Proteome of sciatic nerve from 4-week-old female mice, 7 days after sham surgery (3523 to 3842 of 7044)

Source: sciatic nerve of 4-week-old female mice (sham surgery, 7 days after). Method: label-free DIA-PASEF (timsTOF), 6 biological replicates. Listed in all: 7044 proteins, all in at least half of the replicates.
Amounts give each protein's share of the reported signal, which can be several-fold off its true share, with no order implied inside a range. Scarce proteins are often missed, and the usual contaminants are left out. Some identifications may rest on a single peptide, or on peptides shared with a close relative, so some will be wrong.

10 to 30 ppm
Abl interactor 2 (Abi2) [P62484]; Arf-GAP with coiled-coil, ANK repeat and PH domain-containing protein 2 (Acap2) [Q6ZQK5]; Lysophosphatidic acid phosphatase type 6 (Acp6) [Q8BP40]; Fatty acid CoA ligase Acsl3 (Acsl3) [Q9CZW4]; 1-acyl-sn-glycerol-3-phosphate acyltransferase beta (Agpat2) [Q8K3K7]; Akap2; Aldehyde dehydrogenase, cytosolic 1 (Aldh1a7) [O35945]; Anaphase-promoting complex subunit 1 (Anapc1) [P53995]; Angiopoietin-related protein 2 (Angptl2) [Q9R045]; Mineralization regulator ANKH (Ankh) [Q9JHZ2]; AP-3 complex subunit mu-1 (Ap3m1) [Q9JKC8]; AP-3 complex subunit sigma-2 (Ap3s2) [Q8BSZ2]; Brefeldin A-inhibited guanine nucleotide-exchange protein 1 (Arfgef1/Arfgef2) [G3X9K3]; Brefeldin A-inhibited guanine nucleotide-exchange protein 2 (Arfgef2) [A2A5R2]; Arginase-1 (Arg1) [Q61176]; Rho GTPase-activating protein 24 (Arhgap24) [Q8C4V1]; Rho GTPase-activating protein 35 (Arhgap35) [Q91YM2]; Rho guanine nucleotide exchange factor 2 (Arhgef2) [Q60875]; ADP-ribosylation factor-like protein 2-binding protein (Arl2bp) [Q9D385]; cAMP-regulated phosphoprotein 19 (Arpp19/Ensa) [P56212].
Arf-GAP with SH3 domain, ANK repeat and PH domain-containing protein 2 (Asap2) [Q7SIG6]; Activating signal cointegrator 1 complex subunit 1 (Ascc1) [Q9D8Z1]; Activating signal cointegrator 1 complex subunit 3 (Ascc3) [E9PZJ8]; Arginyl-tRNA--protein transferase 1 (Ate1) [Q9Z2A5]; Cyclic AMP-dependent transcription factor ATF-1 (Atf1/Creb1) [P81269]; Large proline-rich protein BAG6 (Bag6) [Q9Z1R2]; Bcl-2-like protein 1 (Bcl2l1) [Q64373]; BolA-like protein 1 (Bola1) [Q9D8S9]; Serine/threonine-protein kinase BRSK1 (Brsk1) [Q5RJI5]; Carbonic anhydrase 13 (Ca13) [Q9D6N1]; Carbonic anhydrase 14 (Ca14) [Q9WVT6]; Coiled-coil and C2 domain-containing protein 1A (Cc2d1a) [Q8K1A6]; Coiled-coil domain-containing protein 127 (Ccdc127) [Q3TC33]; Coiled-coil domain-containing protein 25 (Ccdc25) [Q78PG9]; Coiled-coil domain-containing protein 43 (Ccdc43) [Q9CR29]; Coiled-coil domain-containing protein 90B, mitochondrial (Ccdc90b) [Q8C3X2]; Copper chaperone for superoxide dismutase (Ccs) [Q9WU84]; Monocyte differentiation antigen CD14 (Cd14) [P10810]; Cell division cycle protein 16 homolog (Cdc16) [Q8R349]; Ubiquitin-conjugating enzyme E2 R1 (Cdc34) [Q8CFI2].
Hsp90 co-chaperone Cdc37-like 1 (Cdc37l1) [Q9CZP7]; Probable cytosolic iron-sulfur protein assembly protein CIAO1 (Ciao1) [Q99KN2]; Methylosome subunit pICln (Clns1a) [Q61189]; N-acylneuraminate cytidylyltransferase (Cmas) [Q99KK2]; CKLF-like MARVEL transmembrane domain-containing protein 4 (Cmtm4) [Q8CJ61]; Conserved oligomeric Golgi complex subunit 5 (Cog5) [Q8C0L8]; Collagen alpha-1(II) chain (Col2a1) [P28481]; Collectin-12 (Colec12) [Q8K4Q8]; COMM domain-containing protein 4 (Commd4) [Q9CQ02]; Carboxypeptidase E (Cpe) [Q00493]; Peroxisomal carnitine O-octanoyltransferase (Crot) [Q9DC50]; Casein kinase I isoform delta (Csnk1d/Csnk1e) [Q9DC28]; Casein kinase I isoform gamma-1 (Csnk1g1/Csnk1g2/Csnk1g3) [Q8BTH8]; Transcriptional repressor CTCF (Ctcf) [Q61164]; Collagen triple helix repeat-containing protein 1 (Cthrc1) [Q9D1D6]; CUE domain-containing protein 2 (Cuedc2) [Q9CXX9]; Cullin-7 (Cul7) [Q8VE73]; Disabled homolog 2-interacting protein (Dab2ip) [Q3UHC7]; DEP domain-containing mTOR-interacting protein (Deptor) [Q570Y9]; Desert hedgehog protein (Dhh) [Q61488].
Diablo IAP-binding mitochondrial protein (Diablo) [Q9JIQ3]; Disks large homolog 2 (Dlg2) [Q91XM9]; DnaJ homolog subfamily C member 10 (Dnajc10) [Q9DC23]; DnaJ homolog subfamily C member 17 (Dnajc17) [Q91WT4]; Auxilin (Dnajc6/Gak) [Q80TZ3]; DnaJ homolog subfamily C member 9 (Dnajc9) [Q91WN1]; Protein dpy-30 homolog (Dpy30) [Q99LT0]; Dorsal root ganglia homeobox protein (Drgx/Prrx1/Prrx2/…) [Q8BYH0]; D-aminoacyl-tRNA deacylase 2 (Dtd2) [Q8BHA3]; E3 ubiquitin-protein ligase DTX3L (Dtx3l) [Q3UIR3]; Deoxyuridine 5'-triphosphate nucleotidohydrolase (Dut) [Q9CQ43]; Endonuclease/exonuclease/phosphatase family domain-containing protein 1 (Eepd1) [Q3TGW2]; Peroxisomal bifunctional enzyme (Ehhadh) [Q9DBM2]; Very long chain fatty acid elongase 5 (Elovl5) [Q8BHI7]; Elongator complex protein 2 (Elp2) [Q91WG4]; Protein enabled homolog (Enah) [Q03173]; Band 4.1-like protein 4B (Epb41l4b) [Q9JMC8]; Ephrin type-B receptor 2 (Ephb2) [P54763]; Epidermal growth factor receptor kinase substrate 8 (Eps8) [Q08509]; Endoplasmic reticulum lectin 1 (Erlec1) [Q8VEH8].
Ena/VASP-like protein (Evl) [P70429]; Exosome complex component RRP40 (Exosc3) [Q7TQK4]; Exosome complex component RRP43 (Exosc8) [Q9D753]; Protein FAM114A2 (Fam114a2) [Q8VE88]; FERM, ARHGEF and pleckstrin domain-containing protein 2 (Farp2) [Q91VS8]; F-box only protein 3 (Fbxo3) [Q9DC63]; Low affinity immunoglobulin gamma Fc region receptor II (Fcgr2) [P08101]; Pre-mRNA 3'-end-processing factor FIP1 (Fip1l1) [Q9D824]; Flavin-containing monooxygenase 5 (Fmo5) [P97872]; GAS2-like protein 3 (Gas2l3) [Q3UWW6]; Guanylate-binding protein 4 (Gbp4/Gbp6/Gbp7) [A4UUI3]; Guanylate-binding protein 7 (Gbp7) [Q91Z40]; Golgi to ER traffic protein 4 homolog (Get4) [Q9D1H7]; Geranylgeranyl pyrophosphate synthase (Ggps1) [Q9WTN0]; Glutathione hydrolase 5 proenzyme (Ggt5) [Q9Z2A9]; Gliomedin (Gldn) [Q8BMF8]; Glutaredoxin-related protein 5, mitochondrial (Glrx5) [Q80Y14]; Glycosyltransferase 8 domain-containing protein 1 (Glt8d1) [Q6NSU3]; Glia maturation factor gamma (Gmfg) [Q9ERL7]; Golgin subfamily A member 3 (Golga3) [P55937].
Golgin subfamily A member 5 (Golga5) [Q9QYE6]; Golgi reassembly-stacking protein 1 (Gorasp1) [Q91X51]; Glycerol-3-phosphate acyltransferase 1, mitochondrial (Gpam) [Q61586]; Transmembrane glycoprotein NMB (Gpnmb) [Q99P91]; General transcription factor 3C polypeptide 2 (Gtf3c2) [Q8BL74]; Glycogen [starch] synthase, muscle (Gys1) [Q9Z1E4]; Protein deacetylase HDAC6 (Hdac6) [Q9Z2V5]; E3 ubiquitin-protein ligase HECTD3 (Hectd3) [Q3U487]; Porphobilinogen deaminase (Hmbs) [P22907]; Hydroxymethylglutaryl-CoA lyase, mitochondrial (Hmgcl) [P38060]; Hsp70-binding protein 1 (Hspbp1) [Q99P31]; Protein HTATIP2 (Htatip2) [Q9Z2G9]; Intraflagellar transport protein 140 homolog (Ift140) [E9PY46]; Ig heavy chain V region 3 (Ighv1-61/Ighv1-62-3/Ighv1-72) [P01749]; Indolethylamine N-methyltransferase (Inmt) [P40936]; Inositol polyphosphate-4-phosphatase type I A (Inpp4a) [Q9EPW0]; Integrator complex subunit 2 (Ints2) [Q80UK8]; Influenza virus NS1A-binding protein homolog (Ivns1abp) [Q920Q8]; Jupiter microtubule associated homolog 2 (Jpt2) [Q6PGH2]; Katanin p60 ATPase-containing subunit A-like 1 (Katnal1) [Q8K0T4].
Protein KHNYN (Khnyn) [Q80U38]; Uncharacterized protein KIAA0513 (Kiaa0513) [Q8R0A7]; Importin subunit alpha-3 (Kpna4) [O35343]; Kinectin (Ktn1) [Q61595]; Serine beta-lactamase-like protein LACTB, mitochondrial (Lactb) [Q9EP89]; LETM1 domain-containing protein 1 (Letmd1) [Q924L1]; Lipase maturation factor 2 (Lmf2) [Q8C3X8]; Lysyl oxidase homolog 1 (Loxl1) [P97873]; Lipopolysaccharide-responsive and beige-like anchor protein (Lrba) [Q9ESE1]; Leucine-rich repeat-containing protein 17 (Lrrc17) [Q9CXD9]; Volume-regulated anion channel subunit LRRC8C (Lrrc8c) [Q8R502]; Protein LSM14 homolog A (Lsm14a) [Q8K2F8]; U6 snRNA-associated Sm-like protein LSm6 (Lsm6) [P62313]; Latent-transforming growth factor beta-binding protein 1 (Ltbp1) [Q8CG19]; Mitotic spindle assembly checkpoint protein MAD2A (Mad2l1) [Q9Z1B5]; Membrane-associated guanylate kinase, WW and PDZ domain-containing protein 2 (Magi2) [Q9WVQ1]; Beta-mannosidase (Manba) [Q8K2I4]; Target of rapamycin complex 2 subunit MAPKAP1 (Mapkap1) [Q8BKH7]; Mannose-binding protein C (Mbl2) [P41317]; Membrane-bound glycerophospholipid O-acyltransferase 2 (Mboat2) [Q8R3I2].
DNA replication licensing factor MCM3 (Mcm3) [P25206]; Mitofusin-2 (Mfn2) [Q80U63]; Ubiquitin carboxyl-terminal hydrolase MINDY-3 (Mindy3) [Q9CV28]; Corrinoid adenosyltransferase MMAB (Mmab) [Q9D273]; Myeloid cell nuclear differentiation antigen-like protein (Mndal) [D0QMC3]; Protein MON2 homolog (Mon2) [Q80TL7]; Mitochondrial pyruvate carrier 2 (Mpc2) [Q9D023]; Large ribosomal subunit protein bL12m (Mrpl12) [Q9DB15]; Large ribosomal subunit protein mL44 (Mrpl44) [Q9CY73]; Large ribosomal subunit protein mL45 (Mrpl45) [Q9D0Q7]; Small ribosomal subunit protein mS22 (Mrps22) [Q9CXW2]; Large ribosomal subunit protein mL65 (Mrps30) [Q9D0G0]; Myotubularin (Mtm1) [Q9Z2C5]; Phosphatidylinositol-3,5-bisphosphate 3-phosphatase MTMR6 (Mtmr6) [Q8VE11]; Methionine synthase (Mtr) [A6H5Y3]; Maturin (Mturn) [Q8CGA4]; Multivesicular body subunit 12B (Mvb12b) [Q6KAU4]; Unconventional myosin-Ig (Myo1g) [Q5SUA5]; N-alpha-acetyltransferase 25, NatB auxiliary subunit (Naa25) [Q8BWZ3]; Neurobeachin (Nbea) [Q9EPN1].
Nuclear cap-binding protein subunit 3 (Ncbp3) [Q8BZR9]; Cytoplasmic protein NCK2 (Nck2) [O55033]; Complex I intermediate-associated protein 30, mitochondrial (Ndufaf1) [Q9CWX2]; NADH dehydrogenase [ubiquinone] 1 alpha subcomplex assembly factor 3 (Ndufaf3) [Q9JKL4]; Arginine-hydroxylase NDUFAF5, mitochondrial (Ndufaf5) [A2APY7]; Nuclear factor NF-kappa-B p105 subunit (Nfkb1) [P25799]; Nuclear factor NF-kappa-B p100 subunit (Nfkb2) [Q9WTK5]; NFU1 iron-sulfur cluster scaffold homolog, mitochondrial (Nfu1) [Q9QZ23]; Peptide-N(4)-(N-acetyl-beta-glucosaminyl)asparagine amidase (Ngly1) [Q9JI78]; H/ACA ribonucleoprotein complex subunit 2 (Nhp2) [Q9CRB2]; Nischarin (Nisch) [Q80TM9]; Deaminated glutathione amidase (Nit1) [Q8VDK1]; N-myc-interactor (Nmi) [O35309]; N-terminal Xaa-Pro-Lys N-methyltransferase 1 (Ntmt1) [Q8R2U4]; NAD-capped RNA hydrolase NUDT12 (Nudt12) [Q9DCN1]; Uridine diphosphate glucose pyrophosphatase NUDT14 (Nudt14) [Q9D142]; Diphosphoinositol polyphosphate phosphohydrolase 2 (Nudt4) [Q8R2U6]; ADP-ribose pyrophosphatase, mitochondrial (Nudt9) [Q8BVU5]; FMR1-interacting protein NUFIP2 (Nufip2) [Q5F2E7]; Protein numb homolog (Numb) [Q9QZS3].
Nuclear pore complex protein Nup160 (Nup160) [Q9Z0W3]; Olfactomedin-like protein 3 (Olfml3) [Q8BK62]; Oxysterol-binding protein-related protein 10 (Osbpl10/Osbpl11) [S4R1M9]; Oxysterol-binding protein-related protein 2 (Osbpl2) [Q8BX94]; OTU domain-containing protein 7A (Otud7a/Otud7b) [Q8R554]; P2X purinoceptor 4 (P2rx4) [Q9JJX6]; Pterin-4-alpha-carbinolamine dehydratase 2 (Pcbd2) [Q9CZL5]; Phosducin-like protein 3 (Pdcl3) [Q8BVF2]; Dual specificity calcium/calmodulin-dependent 3',5'-cyclic nucleotide phosphodiesterase 1C (Pde1c) [Q64338]; [Pyruvate dehydrogenase (acetyl-transferring)] kinase isozyme 1, mitochondrial (Pdk1) [Q8BFP9]; PDZ and LIM domain protein 3 (Pdlim3) [O70209]; Pyruvate dehydrogenase phosphatase regulatory subunit, mitochondrial (Pdpr) [Q7TSQ8]; Geranylgeranyl transferase type-1 subunit beta (Pggt1b) [Q8BUY9]; Peptidyl-prolyl cis-trans isomerase NIMA-interacting 4 (Pin4) [Q9CWW6]; Type 1 phosphatidylinositol 4,5-bisphosphate 4-phosphatase (Pip4p1) [Q3TWL2]; Membrane-associated phosphatidylinositol transfer protein 2 (Pitpnm2) [Q6ZPQ6]; Putative phospholipase B-like 2 (Plbd2) [Q3TCN2]; Plexin-B3 (Plxnb3) [Q9QY40]; Pinin (Pnn) [O35691]; GDP-fucose protein O-fucosyltransferase 1 (Pofut1) [Q91ZW2].
Protein O-glucosyltransferase 2 (Poglut2) [Q9JHP7]; DNA-directed RNA polymerase II subunit RPB2 (Polr2b) [Q8CFI7]; Phosphopantothenate--cysteine ligase (Ppcs) [Q8VDG5]; Serine/threonine-protein phosphatase 4 catalytic subunit (Ppp4c) [P97470]; Protein phosphatase PTC7 homolog (Pptc7) [Q6NVE9]; Lysosomal Pro-X carboxypeptidase (Prcp) [Q7TMR0]; Pre-mRNA-splicing factor 38B (Prpf38b) [Q80SY5]; Protein PRRC2C (Prrc2c) [Q3TLH4]; Proteasome activator complex subunit 3 (Psme3) [P61290]; Phosphatidylglycerophosphatase and protein-tyrosine phosphatase 1 (Ptpmt1) [Q66GT5]; Tyrosine-protein phosphatase non-receptor type 13 (Ptpn13) [Q64512]; Tyrosine-protein phosphatase non-receptor type 9 (Ptpn9) [O35239]; Receptor-type tyrosine-protein phosphatase gamma (Ptprg) [Q05909]; Ras-related protein Rab-2B (Rab2b) [P59279]; Ras-related protein Rab-31 (Rab31) [Q921E2]; Ras-related protein Rab-33A (Rab33a/Rab33b) [P97950]; Ras-related protein Rab-39A (Rab39a/Rab39b) [Q8BHD0]; Rab3 GTPase-activating protein catalytic subunit (Rab3gap1) [Q80UJ7]; Ras-related protein Rab-9A (Rab9a) [Q9R0M6]; Ran-binding protein 10 (Ranbp10) [Q6VN19].
RanBP-type and C3HC4-type zinc finger-containing protein 1 (Rbck1) [Q9WUB0]; RNA-binding protein 12 (Rbm12) [Q8R4X3]; Splicing factor 45 (Rbm17) [Q8JZX4]; RNA-binding protein 25 (Rbm25) [B2RY56]; Retinol-binding protein 4 (Rbp4) [Q00724]; RELT-like protein 1 (Rell1) [Q8K2J7]; N-acylglucosamine 2-epimerase (Renbp) [P82343]; RalBP1-associated Eps domain-containing protein 1 (Reps1/Reps2) [O54916]; Regulator of G-protein signaling 3 (Rgs3) [Q9DC04]; RILP-like protein 1 (Rilpl1) [Q9JJC6]; E3 ubiquitin-protein ligase RNF126 (Rnf126) [Q91YL2]; Ribosomal protein S6 kinase beta-2 (Rps6kb2) [Q9Z1M4]; NAD(P)H oxidoreductase RTN4IP1, mitochondrial (Rtn4ip1) [Q924D0]; Protein S100-A16 (S100a16) [Q9D708]; Sterile alpha motif domain-containing protein 9-like (Samd9l) [Q69Z37]; Store-operated calcium entry-associated regulatory factor (Saraf) [Q8R3Q0]; U4/U6.U5 tri-snRNP-associated protein 1 (Sart1) [Q9Z315]; Spliceosome associated factor 3, U4/U6 recycling protein (Sart3) [Q9JLI8]; Thialysine N-epsilon-acetyltransferase (Sat2) [Q6P8J2]; 45 kDa calcium-binding protein (Sdf4) [Q61112].
Signal peptidase complex catalytic subunit SEC11C (Sec11c) [Q9D8V7]; Protein sel-1 homolog 1 (Sel1l) [Q9Z2G6]; Semaphorin-3B (Sema3b) [Q62177]; Alpha-1-antitrypsin 1-3 (Serpina1c/Serpina1d/Serpina1e) [Q00896]; Glia-derived nexin (Serpine2) [Q07235]; Actin-histidine N-methyltransferase (Setd3) [Q91WC0]; Splicing factor 3B subunit 5 (Sf3b5) [Q923D4]; SH3 domain and tetratricopeptide repeat-containing protein 2 (Sh3tc2) [Q80VA5]; Serine hydroxymethyltransferase, cytosolic (Shmt1/Shmt2) [P50431]; Signal-induced proliferation-associated protein 1 (Sipa1) [P46062]; Solute carrier family 12 member 9 (Slc12a9) [Q99MR3]; Sodium-dependent phosphate transporter 2 (Slc20a2) [Q80UP8]; Solute carrier family 25 member 35 (Slc25a35) [Q5SWT3]; Equilibrative nucleoside transporter 1 (Slc29a1) [Q9JIM1]; Proton-coupled amino acid transporter 2 (Slc36a2) [Q8BHK3]; Electrogenic sodium bicarbonate cotransporter 1 (Slc4a4) [O88343]; Sodium/hydrogen exchanger 6 (Slc9a6) [A1L3P4]; Sodium/hydrogen exchanger 9 (Slc9a9) [Q8BZ00]; Stromal membrane-associated protein 2 (Smap2) [Q7TN29]; Essential MCU regulator, mitochondrial (Smdt1) [Q9DB10].
Survival of motor neuron-related-splicing factor 30 (Smndc1) [Q8BGT7]; Histone-lysine N-methyltransferase Smyd1 (Smyd1) [P97443]; U5 small nuclear ribonucleoprotein 40 kDa protein (Snrnp40) [Q6PE01]; Sorting nexin-16 (Snx16) [Q8C080]; Protein SON (Son) [Q9QX47]; Son of sevenless homolog 1 (Sos1) [Q62245]; Serine palmitoyltransferase 2 (Sptlc2) [P97363]; Signal recognition particle receptor subunit alpha (Srpra) [Q9DBG7]; Serine/arginine-rich splicing factor 10 (Srsf10) [Q9R0U0]; Serine/arginine-rich splicing factor 9 (Srsf9) [Q9D0B0]; RNA polymerase II subunit A C-terminal domain phosphatase SSU72 (Ssu72) [Q9CY97]; STAM-binding protein (Stambp) [Q9CQ26]; STARD3 N-terminal-like protein (Stard3nl) [Q9DCI3]; StAR-related lipid transfer protein 5 (Stard5) [Q9EPQ7]; Serine/threonine-protein kinase 38-like (Stk38l) [Q7TSE6]; Stathmin-3 (Stmn3) [O70166]; Sulfite oxidase, mitochondrial (Suox) [Q8R086]; Synapsin-2 (Syn2) [Q64332]; Translational activator of cytochrome c oxidase 1 (Taco1) [Q8K0Z7]; Tax1-binding protein 1 homolog (Tax1bp1) [Q3UKC1].
Tudor domain-containing protein 7 (Tdrd7) [Q8K1H1]; Tudor and KH domain-containing protein (Tdrkh) [Q80VL1]; Calcineurin B homologous protein 3 (Tesc) [Q9JKL5]; Transferrin receptor protein 1 (Tfrc) [Q62351]; Nucleolysin TIAR (Tial1) [P70318]; Transmembrane protein 100 (Tmem100) [Q9CQG9]; Transmembrane protein 119 (Tmem119) [Q8R138]; Transmembrane protein 160 (Tmem160) [Q9D938]; Transmembrane protein 245 (Tmem245) [B1AZA5]; Target of EGR1 protein 1 (Toe1) [Q9D2E2]; DNA topoisomerase 3-beta-1 (Top3b) [Q9Z321]; Translocating chain-associated membrane protein 1 (Tram1) [Q91V04]; Trafficking protein particle complex subunit 11 (Trappc11) [B2RXC1]; Trafficking protein particle complex subunit 12 (Trappc12) [Q8K2L8]; E3 ubiquitin-protein ligase TRIM32 (Trim32) [Q8CH72]; Thioredoxin reductase 2, mitochondrial (Txnrd2) [Q9JLT4]; U2 snRNP-associated SURP motif-containing protein (U2surp) [Q6NV83]; Ubiquitin-conjugating enzyme E2 G2 (Ube2g2) [P60605]; Ubiquitin-conjugating enzyme E2 H (Ube2h) [P62257]; Uridine-cytidine kinase-like 1 (Uckl1) [Q91YL3].
Ubiquitin-conjugating enzyme E2 variant 3 (Uevld) [Q3U1V6]; Ufm1-specific protease 2 (Ufsp2) [Q99K23]; Vesicle transport protein USE1 (Use1) [Q9CQ56]; Ubiquitin carboxyl-terminal hydrolase 39 (Usp39) [Q3TIX9]; Ubiquitin carboxyl-terminal hydrolase 48 (Usp48) [Q3V0C5]; Vam6/Vps39-like protein (Vps39) [Q8R5L3]; Vacuolar protein sorting-associated protein 52 homolog (Vps52) [Q8C754]; Vacuolar protein sorting-associated protein 53 homolog (Vps53) [Q8CCB4]; WASH complex subunit 5 (Washc5) [Q8C2E7]; WW domain-binding protein 11 (Wbp11) [Q923D5]; WD repeat-containing protein 11 (Wdr11) [Q8K1X1]; WD repeat-containing protein 7 (Wdr7) [Q920I9]; NEDD4-like E3 ubiquitin-protein ligase WWP1 (Wwp1) [Q8BZZ3]; Protein YIPF4 (Yipf4) [Q8C407]; Protein YIPF5 (Yipf5) [Q9EQQ2]; ATP-dependent zinc metalloprotease YME1L1 (Yme1l1) [O88967]; Palmitoyltransferase ZDHHC20 (Zdhhc20) [Q5Y5T1]; Zinc finger protein 512 (Znf512) [Q69Z99]; Zinc finger protein ZPR1 (Zpr1) [Q62384]; Zinc finger ZZ-type and EF-hand domain-containing protein 1 (Zzef1) [Q5SSH7].